Title: DDX54 (ATP-dependent RNA helicase DDX54) in Homo sapiens [Q8TDD1] (entries 1 to 240 of 720)

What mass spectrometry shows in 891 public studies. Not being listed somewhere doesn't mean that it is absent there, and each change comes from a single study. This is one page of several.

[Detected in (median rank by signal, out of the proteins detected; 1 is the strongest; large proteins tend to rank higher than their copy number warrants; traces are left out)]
* RMG-1 cells; #210 of 2500 (1 study)
* CaOV3 cells; #370 of 5000 (1 study)
* KYSE-270 cells; #530 of 8300 (1 study)
* IGROV1 cells; #450 of 5200 (1 study)
* ES-2 cells; #500 of 4800 (1 study)
* MDA-MB-435 cells; #330 of 2000 (1 study)
* T-REx-293 cells; #690 of 7100 (2 studies, 190 to 1200)
* ECRF24 cells; #490 of 3300 (1 study)
* CHP-212 cells; #380 of 1900 (1 study)
* ACHN cells; #500 of 3400 (1 study)
* OVSAHO cells; #620 of 5000 (1 study)
* 293T cells (Homo sapiens with Severe acute respiratory syndrome coronavirus 2); #790 of 7600 (1 study)
* MD55A3 cells; #800 of 7700 (1 study)
* NIH:OVCAR-3 cells; #660 of 4900 (1 study)
* Flp-In T-REx 293 cells; #860 of 8300 (1 study)
* Caki-1 cells; #550 of 3400 (1 study)
* D283 Med cells; #950 of 9600 (1 study)
* 1321N1 cells; #1000 of 11000 (1 study)
* HEK293T cells (Homo sapiens with Human immunodeficiency virus 1); #280 of 800 (1 study)
* kidney organoids; #660 of 4200 (1 study)
* SU.86.86 cells; #920 of 7900 (1 study)
* RC-K8 cells; #920 of 7800 (1 study)
* Huh7 cells (Homo sapiens with MERS coronavirus); #860 of 6900 (1 study)
* GP2d cells; #830 of 6200 (1 study)
* Caki-2 cells; #610 of 3300 (1 study)
* PSN1 cells; #1000 of 8900 (1 study)
* N/TERT-1 keratinocytes; #880 of 6900 (1 study)
* tumor pericytes; #800 of 5600 (1 study)
* A549 cells (Homo sapiens with Human adenovirus C serotype 5); #810 of 5600 (1 study)
* SF188 cells; #570 of 2800 (1 study)
* HL-60 cells; #840 of 5500 (4 studies, 680 to 1500)
* imBMEP-A cells; #680 of 3500 (1 study)
* SK-HEP-1 cells; #710 of 3600 (1 study)
* SK-MEL-28 cells; #1000 of 7000 (2 studies, 870 to 1200)
* LNCaP AI cells; #1000 of 6700 (1 study)
* A549-hACE2 cells (Homo sapiens with Severe acute respiratory syndrome coronavirus 2); #1000 of 6700 (1 study)
* KCNR cells; #1200 of 8700 (1 study)
* KM12 cells; #960 of 5500 (2 studies, 810 to 1100)
* TEX cells; #1100 of 6800 (1 study)
* MDA-MB-231-LM2 cells; #1000 of 5600 (1 study)
* LM2 cells; #1100 of 7400 (1 study)
* A549-hACE2 cells; #1100 of 6700 (1 study)
* embryonic stem cells; #1100 of 7100 (6 studies, 780 to 2200)
* LNCaP cells; #1100 of 6000 (7 studies, 760 to 1800)
* gastric cancer cell lines; #1200 of 7500 (1 study)
* hematopoietic stem cells; #830 of 3500 (1 study)
* OCI-Ly1 cells; #1200 of 7900 (1 study)
* OV231 cells; #1200 of 7200 (1 study)
* RKO cells; #1000 of 5200 (9 studies, middle half 930 to 1100)
* PEO1 cells; #1100 of 6300 (1 study)
* HCT116 cells; #1100 of 5400 (31 studies, middle half 770 to 1300)
* NCI-H1568 cells; #1300 of 7200 (1 study)
* SKOV3-IP1 cells; #1200 of 6300 (1 study)
* cervical squamous cell carcinoma cells; #1200 of 6300 (1 study)
* LS180 cells; #1600 of 11000 (1 study)
* JeKo-1 cells; #1100 of 5500 (1 study)
* KM12L4a cells; #1100 of 5600 (1 study)
* cultured cancer cells; #1400 of 8300 (1 study)
* GAMG cells; #1300 of 7000 (2 studies, 1200 to 1300)
* A431 cells; #1400 of 8000 (2 studies, 840 to 1900)
* giant cell tumor of bone cells; #1300 of 7000 (1 study)
* PLB-985 cells; #1200 of 5900 (1 study)
* KBM-7 cells; #1400 of 7500 (1 study)
* A549 cells (Homo sapiens with Influenza A virus); #1300 of 7100 (4 studies, 860 to 2400)
* HAP1 cells; #1300 of 7100 (11 studies, middle half 1000 to 1600)
* NCI-H660 cells; #1600 of 9500 (1 study)
* BT-20 cells; #1400 of 8100 (1 study)
* breast cell lines; #780 of 2300 (1 study)
* KG-1 cells; #1200 of 6000 (1 study)
* urothelial tumoroids; #1000 of 3800 (1 study)
* NCI-H929 cells; #1500 of 8500 (1 study)
* H460 cells; #1100 of 4800 (2 studies, 860 to 1400)
* bone marrow mesenchymal stem cells; #1400 of 7100 (1 study)
* K029A cells; #1300 of 6600 (1 study)
* osteosarcoma cells; #1400 of 7100 (1 study)
* MEL202 R625G-DEG cells; #1500 of 7900 (1 study)
* Hs 578T cells; #1300 of 5600 (2 studies, 1200 to 1300)
* bladder cancer cell lines; #1200 of 4900 (1 study)
* HCCLM3 cells; #1300 of 5800 (1 study)
* HCT-15 cells; #1200 of 5400 (1 study)
* A375 cells; #1300 of 6000 (13 studies, middle half 970 to 2200)
* A549-ACE2 cells; #1300 of 5700 (3 studies, 910 to 1300)
* OMM2.3 cells; #970 of 3300 (1 study)
* embryoid bodies; #1500 of 7200 (1 study)
* SEM cells; #1600 of 8100 (1 study)
* Huh7 cells; #1500 of 7300 (10 studies, middle half 1100 to 1700)
* A549-ACE2 cells (Homo sapiens with Severe acute respiratory syndrome coronavirus 2); #1300 of 5700 (3 studies, 950 to 1300)
* HEK293T cells (Homo sapiens with Severe acute respiratory syndrome coronavirus 2); #1300 of 5200 (1 study)
* Huh1 cells; #1300 of 5900 (2 studies, 1000 to 1600)
* fibroblasts (Homo sapiens with Murine respirovirus); #1500 of 7300 (1 study)
* MCF7 and T47D cells; #1500 of 7400 (1 study)
* 293T cells; #1300 of 5400 (2 studies, 750 to 1800)
* SIG-M5 cells; #1400 of 5800 (1 study)
* prostate cancer cells; #1500 of 7100 (3 studies, 650 to 1800)
* HD-MB03 cells; #1200 of 4300 (2 studies, 790 to 1600)
* Expi293F cells; #1000 of 3400 (1 study)
* bone marrow plasma cells; #1300 of 4900 (2 studies, 830 to 1700)
* induced pluripotent stem cells; #1600 of 7500 (16 studies, middle half 980 to 2300)
* A549-ACE2 cells (Homo sapiens with Severe acute respiratory syndrome-related coronavirus); #1400 of 5700 (1 study)
* Flp-In 293 cells; #1600 of 7700 (1 study)
* Ewing sarcoma xenograft tumors (Homo sapiens with Mus musculus); #1400 of 5600 (1 study)
* low-grade serous ovarian cancer cells; #1100 of 3400 (1 study)
* CHME3 cells; #1100 of 3800 (1 study)
* A549 cells; #1500 of 6400 (25 studies, middle half 1200 to 2100)
* iPSC-derived cardiac cells; #1500 of 6800 (1 study)
* LUHMES cells; #1300 of 4700 (2 studies)
* kidney tubular epithelial cells; #1800 of 9200 (1 study)
* MelJuSo cells; #1300 of 5000 (2 studies, 1100 to 1500)
* LS1034 cells; #1600 of 7900 (1 study)
* Huh7 cells (Homo sapiens with Severe acute respiratory syndrome coronavirus 2); #1400 of 5900 (2 studies, 900 to 1900)
* ovarian clear cell carcinoma cells; #1400 of 6100 (1 study)
* MAST109 cells; #1700 of 8700 (1 study)
* SD-1 cells; #1400 of 5700 (1 study)
* SW620 cells; #1500 of 6700 (4 studies, 1200 to 2200)
* SUM159PT cells; #1400 of 5600 (5 studies, 1100 to 2000)
* CD4+ T cells; #1600 of 7700 (3 studies, 1200 to 3100)
* HEK293 cells; #1500 of 6100 (43 studies, middle half 1000 to 1900)
* A2780 cells; #1600 of 7300 (3 studies, 530 to 1800)
* WM239A cells; #1600 of 7200 (1 study)
* COR-L24 cells; #1700 of 8500 (1 study)
* MCF10A cells; #1500 of 6000 (8 studies, middle half 1100 to 1600)
* OE33 cells; #1300 of 4600 (2 studies, 1200 to 1300)
* RCC4 cells; #1500 of 6300 (1 study)
* SK-MEL-2 cells; #1700 of 8000 (1 study)
* Calu-3 cells; #1600 of 7400 (2 studies, 880 to 2400)
* A-498 cells; #1400 of 5300 (2 studies, 600 to 2200)
* trophectoderm-like cells; #1800 of 8600 (1 study)
* fibroblasts; #1600 of 7000 (4 studies, 1400 to 2900)
* MCF-7 cells; #1400 of 5400 (25 studies, middle half 900 to 1900)
* RS4;11 cells; #1500 of 5800 (1 study)
* neuroblastoma cells; #1000 of 2700 (2 studies, 500 to 1500)
* colon organoids; #1700 of 7500 (1 study)
* 22Rv1 cells; #1400 of 5100 (7 studies, 890 to 2100)
* BLM cells; #1700 of 7700 (1 study)
* TIG-3 cells; #1600 of 6700 (1 study)
* RD cells; #1700 of 7700 (2 studies, 920 to 2500)
* DU145 cells; #1600 of 6200 (2 studies, 1000 to 2100)
* BE(2)-C cells; #1700 of 7400 (1 study)
* valve interstitial cells; #1700 of 7600 (1 study)
* SK-BR-3 cells; #1500 of 5700 (2 studies, 1200 to 1900)
* iPS cells; #1200 of 3800 (4 studies, 1100 to 1900)
* ME-1 cells; #1500 of 5800 (1 study)
* 451Lu cells; #1300 of 4000 (1 study)
* fibroblasts (Homo sapiens with Human betaherpesvirus 5); #1700 of 6900 (1 study)
* HEK293 Flp-In cells; #1900 of 8400 (1 study)
* SK-N-BE(2) cells (Homo sapiens with Human alphaherpesvirus 3); #1500 of 5600 (1 study)
* low-grade serous ovarian carcinoma cell lines; #1500 of 5500 (1 study)
* pancreatic cancer cells; #1600 of 6300 (3 studies, 800 to 1900)
* HT-29 cells; #1700 of 7100 (6 studies, 1400 to 2900)
* ERα-CALUX cells; #1400 of 4700 (1 study)
* KM12C cells; #1700 of 6800 (1 study)
* MIA PaCa-2 cells; #1600 of 6100 (8 studies, middle half 900 to 1900)
* HUVEC-CS cells; #1600 of 5900 (1 study)
* Mast97 cells; #1900 of 8700 (1 study)
* A549 cells (Homo sapiens with Simian adenovirus Y25 with Severe acute respiratory syndrome coronavirus 2); #1700 of 6400 (1 study)
* 1BR3-hTERT cells; #1800 of 7400 (1 study)
* KG-1a cells; #1600 of 6000 (1 study)
* gingival fibroblasts (Homo sapiens with Human alphaherpesvirus 1); #1500 of 5200 (1 study)
* Calu-3 cells (Homo sapiens with Severe acute respiratory syndrome coronavirus 2); #1800 of 7400 (4 studies, 1200 to 2400)
* JJN-3 cells; #2000 of 8400 (1 study)
* HSC-6 cells; #1200 of 3200 (1 study)
* QBI-293 cells; #1800 of 7000 (1 study)
* SW1990 cells; #1800 of 7000 (1 study)
* SK-OV-3 cells; #1500 of 4800 (3 studies, 800 to 2800)
* Patu-T cells; #1100 of 2800 (1 study)
* HEK293T cells; #1600 of 5400 (44 studies, middle half 990 to 2100)
* LM3 cells; #1600 of 5300 (1 study)
* A549 cells (Homo sapiens with Influenza B virus); #1600 of 5300 (1 study)
* NCI-H23 cells; #1600 of 5400 (2 studies, 1400 to 1800)
* MDA-MB-468 cells; #1700 of 6200 (4 studies, 1200 to 2100)
* AGS cells; #1600 of 5300 (3 studies, 1500 to 2000)
* blastocyst; #1700 of 5800 (1 study)
* U-87 MG cells; #1900 of 7400 (3 studies, 1600 to 2000)
* stem cell-derived cerebral organoids; #1600 of 5600 (1 study)
* A673 cells; #1700 of 5900 (2 studies, 1200 to 2100)
* foreskin fibroblasts; #1900 of 7200 (1 study)
* HFFF-TERT fibroblasts (Homo sapiens with human cytomegalovirus); #1700 of 5800 (1 study)
* SNU-C5 cells (Homo sapiens with Escherichia coli); #2100 of 9100 (1 study)
* OECM-1 cells; #1800 of 6700 (1 study)
* Caco-2 cells; #1600 of 5200 (5 studies, 1300 to 2700)
* HaCaT cells; #1900 of 7100 (4 studies, 1300 to 2300)
* UT-7 cells; #1700 of 5900 (1 study)
* glioblastoma cells; #1900 of 7200 (3 studies, 1600 to 4700)
* Burkitt lymphoma tumor; #1500 of 4900 (1 study)
* H441 cells; #2000 of 7700 (2 studies, 1700 to 2300)
* iPSC-derived neural cells; #2000 of 8300 (1 study)
* MDA-MB-231 cells; #1500 of 4800 (32 studies, middle half 1200 to 2000)
* proximal tubular epithelial cells; #1800 of 6400 (1 study)
* SW480 and SW620 cells; #1400 of 3700 (1 study)
* diffuse intrinsic pontine glioma cells; #1100 of 2600 (1 study)
* OVCAR-3 cells; #2100 of 8700 (2 studies, 1800 to 2300)
* Caco-2 cells (Homo sapiens with Severe acute respiratory syndrome coronavirus 2); #1600 of 5100 (4 studies, 1300 to 2100)
* SK-MEL-147 cells; #2000 of 8000 (1 study)
* KURAMOCHI cells; #1600 of 5100 (1 study)
* dermal microvascular endothelial cells; #1800 of 6700 (2 studies, 1800 to 1900)
* SW480 cells; #1900 of 6700 (8 studies, middle half 1400 to 2000)
* HEK293A cells; #1500 of 4400 (1 study)
* ML-2 cells; #1700 of 5800 (1 study)
* MNT-1 cells; #1700 of 5800 (2 studies, 1600 to 1800)
* cancer cell lines; #1900 of 6900 (2 studies, 1500 to 2300)
* T47D cells; #1700 of 5700 (4 studies, 1000 to 3100)
* mesenchymal stem cells; #1900 of 6900 (2 studies, 1100 to 2700)
* PC-3 cells; #1800 of 6400 (9 studies, middle half 1400 to 2200)
* HPNE cells; #1600 of 4900 (1 study)
* OV81.2 cells; #1900 of 7200 (1 study)
* HFFF-TERT fibroblasts; #1900 of 6900 (2 studies, 1500 to 2300)
* HFFF-TERT fibroblasts (Homo sapiens with Vaccinia virus); #1900 of 6900 (2 studies, 1500 to 2400)
* HepG2 cells; #1800 of 6200 (19 studies, middle half 1500 to 2300)
* SNU-C5 cells; #2100 of 8000 (1 study)
* NB4 cells; #1600 of 4900 (2 studies, 1600 to 1700)
* VCaP cells; #1800 of 6300 (2 studies, 1700 to 1900)
* ARPE-19 cells; #1900 of 6600 (2 studies, 1400 to 2400)
* pluripotent stem cells; #1800 of 5600 (1 study)
* lymphoblastoid cells; #1400 of 3600 (2 studies, 1300 to 1500)
* HaCaT cells (Homo sapiens with Human alphaherpesvirus 1); #1800 of 5800 (1 study)
* Ewing sarcoma cells; #2000 of 7300 (1 study)
* SW1463 cells; #2200 of 8600 (1 study)
* VL-17A cells; #1800 of 6100 (1 study)
* glioma stem cells; #2000 of 7000 (3 studies, 1200 to 2100)
* liver sinusoidal endothelial cells; #1900 of 6800 (1 study)
* HMy2.C1R cells; #2100 of 7700 (1 study)
* LPS141 cells; #2100 of 8200 (1 study)
* breast; #1800 of 5900 (1 study)
* GSC456 glioblastoma stem cells; #2000 of 7000 (1 study)
* BJ-5ta cells; #1900 of 6400 (1 study)
* UM-UC-3 cells; #1700 of 5200 (1 study)
* DLD-1 cells; #1500 of 3800 (9 studies, middle half 1200 to 1900)
* hESC-derived organoids; #2000 of 7200 (1 study)
* MFM223 and MDA-MB-231 cells; #2000 of 6900 (1 study)
* colorectal cancer organoids; #1900 of 6300 (2 studies)
* U2OS cells; #1700 of 5200 (18 studies, middle half 1500 to 2200)
* SW48 cells; #1400 of 3400 (1 study)
* HFFF2 cells; #2000 of 6700 (1 study)
* HMC3 cells; #2200 of 8100 (2 studies, 1700 to 2700)
* C3A cells; #1400 of 3400 (1 study)
* RH36 cells; #1600 of 4300 (1 study)
* MO3.13 cells; #1200 of 2400 (2 studies, 920 to 1500)
* iPSC-derived endothelial cells; #2000 of 6700 (1 study)
* Jurkat cells; #2000 of 6300 (16 studies, middle half 1600 to 2200)
* JSQ-3 cells; #1400 of 3300 (1 study)